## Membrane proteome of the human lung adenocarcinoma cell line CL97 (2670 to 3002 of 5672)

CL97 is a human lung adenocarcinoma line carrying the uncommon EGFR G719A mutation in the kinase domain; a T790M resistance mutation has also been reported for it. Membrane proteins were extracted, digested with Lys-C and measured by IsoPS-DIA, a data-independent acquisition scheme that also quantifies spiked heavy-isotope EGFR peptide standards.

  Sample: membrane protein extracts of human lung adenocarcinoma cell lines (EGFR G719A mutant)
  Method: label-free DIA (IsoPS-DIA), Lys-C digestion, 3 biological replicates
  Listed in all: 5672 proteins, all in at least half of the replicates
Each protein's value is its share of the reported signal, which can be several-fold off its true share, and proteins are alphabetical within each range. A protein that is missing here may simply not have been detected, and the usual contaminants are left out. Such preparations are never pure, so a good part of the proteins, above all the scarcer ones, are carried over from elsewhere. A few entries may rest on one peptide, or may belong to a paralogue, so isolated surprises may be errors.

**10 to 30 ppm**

| gene | accession | annotated in |
| --- | --- | --- |
| ABCA12 | Q86UK0 | cytoplasmic vesicle and secretory vesicle membrane |
| ABHD10 | Q9NUJ1 | mitochondrion |
| ABI2 | Q9NYB9 | cytoplasm and nucleus |
| ACBD3 | Q9H3P7 | Golgi and mitochondrion |
| ACOT7 | O00154 | cytoplasm and cytosol |
| ACTR1B | P42025 | cytoplasm and cytoskeleton |
| ADAM9 | Q13443 | cell membrane and secreted |
| ADSS2 | P30520 | cytoplasm and mitochondrion |
| AGAP3 | Q96P47 | cytoplasm |
| AHSA1 | O95433 | cytoplasm and cytosol |
| AKAP13 | Q12802 | cytoplasm and cytosol |
| ANKRD28 | O15084 | nucleus and nucleoplasm |
| ANKRD35 | Q8N283 |  |
| ANXA3 | P12429 |  |
| ANXA7 | P20073 |  |
| APOL6 | Q9BWW8 | cytoplasm |
| ARGLU1 | Q9NWB6 | nucleus and chromosome |
| ARHGAP29 | Q52LW3 |  |
| ARL6IP1 | Q15041 | endomembrane system and endoplasmic reticulum |
| ASNS | P08243 |  |
| ATOX1 | O00244 |  |
| ATP6V1D | Q9Y5K8 | membrane and cytoplasmic vesicle |
| B3GALT6 | Q96L58 | Golgi |
| BACE1 | P56817 | cell membrane and Golgi |
| BCL2L12 | Q9HB09 |  |
| BMPR1A | P36894 | cell membrane and cell surface |
| BOK | Q9UMX3 | mitochondrion and endoplasmic reticulum |
| BPNT1 | O95861 |  |
| BST1 | Q10588 | cell membrane |
| C17orf75 | Q9HAS0 | Golgi and cytoplasmic vesicle |
| C2CD2 | Q9Y426 | membrane |
| C6orf47 | O95873 |  |
| CALCOCO2 | Q13137 | cytoplasm and perinuclear region |
| CAMLG | P49069 | endoplasmic reticulum |
| CAPRIN1 | Q14444 | cytoplasm and cytoplasmic ribonucleoprotein granule |
| CAPZA2 | P47755 |  |
| CASD1 | Q96PB1 | Golgi |
| CCDC15 | Q0P6D6 | cytoplasm and cytoskeleton |
| CCDC167 | Q9P0B6 | membrane |
| CCNY | Q8ND76 | cell membrane and nucleus |
| CD2AP | Q9Y5K6 | cytoplasm and cytoskeleton |
| CD82 | P27701 | cell membrane and cytoplasmic vesicle |
| CDK2 | P24941 | cytoplasm and cytoskeleton |
| CDS2 | O95674 | endoplasmic reticulum |
| CEP89 | Q96ST8 | cytoplasm and cytosol |
| CFAP20 | Q9Y6A4 | nucleus and cytoplasm |
| CHCHD2 | Q9Y6H1 | nucleus and mitochondrion |
| CHD1 | O14646 | nucleus and cytoplasm |
| CHD4 | Q14839 | nucleus and cytoplasm |
| CHD7 | Q9P2D1 | nucleus and nucleolus |
| CHMP3 | Q9Y3E7 | cytoplasm and cytosol |
| CHMP4C/CHMP4B | Q96CF2 | cytoplasm and cytosol |
| CHORDC1 | Q9UHD1 |  |
| CHP1 | Q99653 | nucleus and cytoplasm |
| CISD3 | P0C7P0 | mitochondrion |
| CLDN23 | Q96B33 | cell junction and tight junction |
| CLIC6 | Q96NY7 | cytoplasm and cell membrane |
| CLTA | P09496 | cytoplasmic vesicle membrane and membrane |
| CMBL | Q96DG6 | cytoplasm and cytosol |
| CNOT9 | Q92600 | nucleus and cytoplasm |
| CPOX | P36551 | mitochondrion |
| CREB3L2 | Q70SY1 | endoplasmic reticulum and nucleus |
| CRIP2 | P52943 |  |
| CRNKL1 | Q9BZJ0 | nucleus |
| CTBP1 | Q13363 | cytoplasm and nucleus |
| CTNNAL1 | Q9UBT7 | cytoplasm and cytoskeleton |
| CTNNB1 | P35222 | cytoplasm and nucleus |
| CTPS1 | P17812 | cytoplasm and cytosol |
| CTPS2 | Q9NRF8 |  |
| CUL5 | Q93034 | nucleus |
| CYB561 | P49447 | cytoplasmic vesicle and secretory vesicle |
| CYFIP2 | Q96F07 | cytoplasm and nucleus |
| DCAF13 | Q9NV06 | nucleus and nucleolus |
| DCUN1D1 | Q96GG9 | nucleus and cytoplasm |
| DHX29 | Q7Z478 | cytoplasm |
| DIAPH2 | O60879 | cytoplasm and cytosol |
| DLGAP4 | Q9Y2H0 | membrane |
| DMD | P11532 | cell membrane and sarcolemma |
| DNAH2 | Q9P225 | cytoplasm and cytoskeleton |
| DNAJA2 | O60884 | membrane |
| DNAJB12 | Q9NXW2 | endoplasmic reticulum and nucleus |
| DNAJB14 | Q8TBM8 | endoplasmic reticulum and nucleus |
| DNAJC14 | Q6Y2X3 | endoplasmic reticulum |
| DNAJC6 | O75061 | cytoplasmic vesicle and clathrin-coated vesicle |
| DNMT1 | P26358 | nucleus |
| DRG2 | P55039 | nucleus and cytoplasm |
| EEF1E1 | O43324 | cytoplasm and cytosol |
| EFNB1 | P98172 | cell membrane and membrane raft |
| EIF2A | Q9BY44 |  |
| ELMO1 | Q92556 | cytoplasm and cell membrane |
| ENTPD3 | O75355 | cell membrane |
| EPB41L1 | Q9H4G0 | cytoplasm and cytoskeleton |
| EPB41L4B | Q9H329 | cytoplasm and cell junction |
| ERAL1 | O75616 | mitochondrion |
| ERCC2 | P18074 | nucleus and cytoplasm |
| ERICH5 | Q6P6B1 |  |
| FADS3 | Q9Y5Q0 | endoplasmic reticulum |
| FAM98A | Q8NCA5 |  |
| FANCI | Q9NVI1 | nucleus and cytoplasm |
| FERMT1 | Q9BQL6 | cytoplasm and cytoskeleton |
| FHIP1B | Q8N612 |  |
| FMOD | Q06828 | secreted and extracellular space |
| FN3KRP | Q9HA64 |  |
| FSCN1 | Q16658 | cytoplasm and cytosol |
| FTSJ3 | Q8IY81 | nucleus and nucleolus |
| GALNT14 | Q96FL9 | Golgi |
| GAPVD1 | Q14C86 | membrane and endosome |
| GCNT3 | O95395 | Golgi |
| GDI1 | P31150 | cytoplasm and Golgi |
| GET1 | O00258 | endoplasmic reticulum |
| GLA | P06280 | lysosome |
| GLIPR2 | Q9H4G4 | Golgi |
| GNPNAT1 | Q96EK6 | Golgi and endosome membrane |
| GOLGA7B | Q2TAP0 | cell membrane and Golgi |
| GOLPH3 | Q9H4A6 | Golgi and mitochondrion |
| GPR180 | Q86V85 | membrane |
| GPX1 | P07203 | cytoplasm and mitochondrion |
| GRAMD4 | Q6IC98 | mitochondrion and endoplasmic reticulum |
| GRPEL1 | Q9HAV7 | mitochondrion |
| GTPBP6 | O43824 |  |
| HDAC1 | Q13547 | nucleus |
| HGSNAT | Q68CP4 | lysosome |
| HIBCH | Q6NVY1 | mitochondrion |
| HK2 | P52789 | mitochondrion and cytoplasm |
| HLTF | Q14527 | cytoplasm and nucleus |
| HRH1 | P35367 | cell membrane |
| IFITM10 | A6NMD0 | cell membrane |
| IFNAR1 | P17181 | cell membrane and late endosome |
| IL18R1 | Q13478 | membrane |
| INTS3 | Q68E01 | nucleus and cytoplasm |
| IPO9 | Q96P70 | cytoplasm and nucleus |
| ITM2B | Q9Y287 | Golgi and cell membrane |
| ITPR2 | Q14571 | endoplasmic reticulum and cytoplasmic vesicle |
| KDELR2 | P33947 | endoplasmic reticulum and Golgi |
| KIAA1671 | Q9BY89 |  |
| KRR1 | Q13601 | nucleus and nucleolus |
| LAMB3 | Q13751 | secreted and extracellular space |
| LAMC1 | P11047 | secreted and extracellular space |
| LAMP3 | Q9UQV4 | cell surface and lysosome |
| LAMTOR3 | Q9UHA4 | late endosome membrane |
| LARP1 | Q6PKG0 | cytoplasm and cytoplasmic granule |
| LCN2 | P80188 | secreted and cytoplasmic granule lumen |
| LMBR1 | Q8WVP7 | membrane |
| LPIN2 | Q92539 | nucleus and cytoplasm |
| LRIG1 | Q96JA1 | cell membrane |
| LRP8 | Q14114 | cell membrane and secreted |
| LRRC47 | Q8N1G4 |  |
| LSM2 | Q9Y333 | nucleus |
| LYPLAL1 | Q5VWZ2 | cytoplasm and cytosol |
| LYSMD3 | Q7Z3D4 | cell membrane and Golgi |
| MAGED1 | Q9Y5V3 | cytoplasm and cell membrane |
| MAN2A2 | P49641 | Golgi |
| MAP1A | P78559 | cytoplasm and cytoskeleton |
| MAPKAPK2 | P49137 | cytoplasm and nucleus |
| MCM4 | P33991 | nucleus and chromosome |
| MCTS1 | Q9ULC4 | cytoplasm |
| METTL13 | Q8N6R0 | cytoplasm and nucleus |
| MFF | Q9GZY8 | mitochondrion and peroxisome |
| MFSD8 | Q8NHS3 | endosome membrane and lysosome |
| MKI67 | P46013 | chromosome and nucleus |
| MRE11 | P49959 | nucleus and chromosome |
| MREG | Q8N565 | apical cell membrane and melanosome membrane |
| MRPL14 | Q6P1L8 | mitochondrion |
| MRPL18 | Q9H0U6 | mitochondrion |
| MRPL21 | Q7Z2W9 | mitochondrion |
| MRPL39 | Q9NYK5 | mitochondrion |
| MRPL4 | Q9BYD3 | mitochondrion |
| MRPL51 | Q4U2R6 | mitochondrion |
| MRPS10 | P82664 | mitochondrion |
| MRPS17 | Q9Y2R5 | mitochondrion |
| MRS2 | Q9HD23 | mitochondrion |
| MTNAP1 | Q9BSJ5 | mitochondrion |
| MTOR | P42345 | lysosome and endoplasmic reticulum |
| MYBPC3 | Q14896 |  |
| NDFIP1 | Q9BT67 | endosome membrane and Golgi |
| NDUFA7 | O95182 | mitochondrion |
| NFS1 | Q9Y697 | mitochondrion and cytoplasm |
| NFXL1 | Q6ZNB6 | membrane |
| NGEF | Q8N5V2 | cytoplasm and membrane |
| NHSL3 | Q9P206 |  |
| NIBAN2 | Q96TA1 | cytoplasm and cytosol |
| NIF3L1 | Q9GZT8 | cytoplasm and nucleus |
| NIT2 | Q9NQR4 | cytoplasm |
| NOC4L | Q9BVI4 | nucleus and nucleolus |
| NOS1AP | O75052 | cell projection and filopodium |
| NTPCR | Q9BSD7 |  |
| NUDT16L1 | Q9BRJ7 | nucleus |
| NUP85 | Q9BW27 | nucleus and nuclear pore complex |
| OAS3 | Q9Y6K5 | cytoplasm and nucleus |
| ORMDL3 | Q8N138 | endoplasmic reticulum |
| OSBP | P22059 | cytoplasm and cytosol |
| OSBPL1A | Q9BXW6 | late endosome |
| OSMR | Q99650 | membrane |
| PARD3 | Q8TEW0 | cytoplasm and endomembrane system |
| PATL1 | Q86TB9 | cytoplasm and p-body |
| PCCB | P05166 | mitochondrion |
| PDAP1 | Q13442 |  |
| PDCD11 | Q14690 | nucleus and nucleolus |
| PDF | Q9HBH1 | mitochondrion |
| PEBP1 | P30086 | cytoplasm |
| PELO | Q9BRX2 | cytoplasm |
| PEPD | P12955 |  |
| PET100 | P0DJ07 | membrane and mitochondrion |
| PFKFB2 | O60825 |  |
| PGAP1 | Q75T13 | endoplasmic reticulum |
| PI4K2B | Q8TCG2 | cytoplasm and cytosol |
| PIGC | Q92535 | endoplasmic reticulum |
| PIGH | Q14442 | cytoplasm |
| PIGN | O95427 | endoplasmic reticulum |
| PIGQ | Q9BRB3 | membrane |
| PIK3C2A | O00443 | cell membrane and cytoplasmic vesicle |
| PIN4 | Q9Y237 | nucleus and nucleolus |
| PKP3 | Q9Y446 | nucleus and cell junction |
| PLPP2 | O43688 | membrane and cell membrane |
| PLXNA3 | P51805 | cell membrane |
| POLR2E | P19388 | nucleus and nucleolus |
| PPFIA1 | Q13136 | cytoplasm and cell cortex |
| PPID | Q08752 | cytoplasm and nucleus |
| PPM1H | Q9ULR3 | nucleus and cytoplasm |
| PPME1 | Q9Y570 |  |
| PRKAB1 | Q9Y478 |  |
| PRKCI | P41743 | cytoplasm and membrane |
| PRMT3 | O60678 | cytoplasm and cytosol |
| PSMD5 | Q16401 |  |
| PSMF1 | Q92530 | cytoplasm and endoplasmic reticulum |
| PSMG1 | O95456 | cytoplasm and endoplasmic reticulum |
| PSPH | P78330 | cytoplasm and cytosol |
| QARS1 | P47897 | cytoplasm and cytosol |
| RAB7B | Q96AH8 | late endosome and lysosome |
| RAPH1 | Q70E73 | cell membrane and cell projection |
| RBBP4 | Q09028 | nucleus and chromosome |
| RBM14 | Q96PK6 | nucleus and nucleolus |
| RFC2 | P35250 | nucleus |
| RIF1 | Q5UIP0 | nucleus and chromosome |
| RNF13 | O43567 | endoplasmic reticulum and late endosome membrane |
| RNMT | O43148 | nucleus |
| RNPEP | Q9H4A4 | secreted |
| RO60 | P10155 | cytoplasm |
| ROCK1 | Q13464 | cytoplasm and cytoskeleton |
| RPF1 | Q9H9Y2 | nucleus and nucleolus |
| RPL37A | P61513 | cytoplasm |
| RPL38 | P63173 | cytoplasm |
| RPP30 | P78346 | nucleus and nucleolus |
| RPS6KA1 | Q15418 | nucleus and cytoplasm |
| RPS6KB2 | Q9UBS0 | cytoplasm and nucleus |
| RRP7A | Q9Y3A4 | nucleus and nucleolus |
| RTN2 | O75298 | endoplasmic reticulum and sarcoplasmic reticulum membrane |
| RTN4R | Q9BZR6 | cell membrane and membrane raft |
| RUFY1 | Q96T51 | early endosome membrane |
| SAMHD1 | Q9Y3Z3 | nucleus and chromosome |
| SDC4 | P31431 | membrane and secreted |
| SDSL | Q96GA7 |  |
| SEMA4B | Q9NPR2 | membrane |
| SERINC3 | Q13530 | cell membrane and Golgi |
| SERPINB1 | P30740 | secreted and cytoplasm |
| SERPINE2 | P07093 | secreted and extracellular space |
| SH3GL1/SH3GL2 | Q99961 | cytoplasm and early endosome membrane |
| SKIC2 | Q15477 | nucleus and cytoplasm |
| SLC12A8 | A0AV02 | membrane |
| SLC19A2 | O60779 | cell membrane |
| SLC22A4 | Q9H015 | apical cell membrane and basal cell membrane |
| SLC25A44 | Q96H78 | mitochondrion |
| SLK | Q9H2G2 | cytoplasm |
| SMIM29 | Q86T20 | membrane |
| SMPD1 | P17405 | lysosome and lipid droplet |
| SNAPIN | O95295 | membrane and cytoplasm |
| SNU13 | P55769 | nucleus and nucleolus |
| SNX5 | Q9Y5X3 | endosome and early endosome |
| SNX6 | Q9UNH7 | early endosome and early endosome membrane |
| SPATS2L | Q9NUQ6 | cytoplasm and nucleus |
| SPRYD7 | Q5W111 |  |
| SRGAP2 | O75044 | cell membrane and cell projection |
| SRPK1 | Q96SB4 | cytoplasm and nucleus |
| ST14 | Q9Y5Y6 | membrane |
| STAT6 | P42226 | cytoplasm and nucleus |
| STAU1 | O95793 | cytoplasm and rough endoplasmic reticulum |
| STBD1 | O95210 | preautophagosomal structure membrane and endoplasmic reticulum |
| STIM2 | Q9P246 | endoplasmic reticulum |
| STMN1 | P16949 | cytoplasm and cytoskeleton |
| STRADB | Q9C0K7 | nucleus and cytoplasm |
| STRAP | Q9Y3F4 | cytoplasm and nucleus |
| STX17 | P56962 | endoplasmic reticulum and smooth endoplasmic reticulum membrane |
| STX18 | Q9P2W9 | endoplasmic reticulum and Golgi |
| STXBP5 | Q5T5C0 | cytoplasm and cell membrane |
| SUCO | Q9UBS9 | rough endoplasmic reticulum membrane |
| SUN1 | O94901 | nucleus |
| SURF1 | Q15526 | mitochondrion |
| SYAP1 | Q96A49 | cytoplasm and perinuclear region |
| SYMPK | Q92797 | cytoplasm and cytoskeleton |
| SYNE1 | Q8NF91 | nucleus and cytoplasm |
| TANC1 | Q9C0D5 | postsynaptic density |
| TAPT1 | Q6NXT6 | cytoplasm and cytoskeleton |
| TEX2 | Q8IWB9 | endoplasmic reticulum and nucleus |
| TFIP11 | Q9UBB9 | cytoplasm and nucleus |
| THOC1 | Q96FV9 | nucleus and nucleoplasm |
| THYN1 | Q9P016 | nucleus |
| TIMM23/TIMM23B | O14925 | mitochondrion |
| TINAGL1 | Q9GZM7 | secreted |
| TMEM138 | Q9NPI0 | vacuole and cell projection |
| TMEM18 | Q96B42 | cytoplasm and nucleus |
| TMEM65 | Q6PI78 | cell membrane and mitochondrion |
| TMEM9 | Q9P0T7 | lysosome and late endosome membrane |
| TMEM9B | Q9NQ34 | lysosome and early endosome membrane |
| TMF1 | P82094 | cytoplasm and nucleus |
| TMUB2 | Q71RG4 | membrane |
| TNFAIP1/KCTD13/KCTD10 | Q13829 | cytoplasm and nucleus |
| TNKS1BP1 | Q9C0C2 | nucleus and cytoplasm |
| TOM1L1 | O75674 | Golgi and endosome membrane |
| TOMM20 | Q15388 | mitochondrion |
| TPD52L1 | Q16890 |  |
| TPD52L2 | O43399 |  |
| TRPC6 | Q9Y210 | cell membrane |
| TRPM4 | Q8TD43 | cell membrane and endoplasmic reticulum |
| TSPAN14 | Q8NG11 | cell membrane |
| TST | Q16762 | mitochondrion |
| TTC13 | Q8NBP0 |  |
| TTC17 | Q96AE7 | cytoplasm and cell membrane |
| TVP23B | Q9NYZ1 | membrane |
| TWF2 | Q6IBS0 | cytoplasm and cytoskeleton |
| USO1 | O60763 | cytoplasm and cytosol |
| USP5 | P45974 | cytoplasm and stress granule |
| VAMP4 | O75379 | Golgi |
| VMA22 | Q96NT0 | endosome and lysosome |
| VPS13A | Q96RL7 | mitochondrion and endoplasmic reticulum |
| VPS50 | Q96JG6 | recycling endosome and membrane |
| VTI1A | Q96AJ9 | cytoplasmic vesicle and Golgi |
| VWA8 | A3KMH1 | mitochondrion and peroxisome |
| WBP11 | Q9Y2W2 | nucleus and cytoplasm |
| WBP2 | Q969T9 | cytoplasm and nucleus |
| WDR11 | Q9BZH6 | cytoplasm and cytoskeleton |
| WDR75 | Q8IWA0 | nucleus and nucleolus |
| XRN2 | Q9H0D6 | nucleus and nucleolus |
| ZMIZ2 | Q8NF64 | nucleus |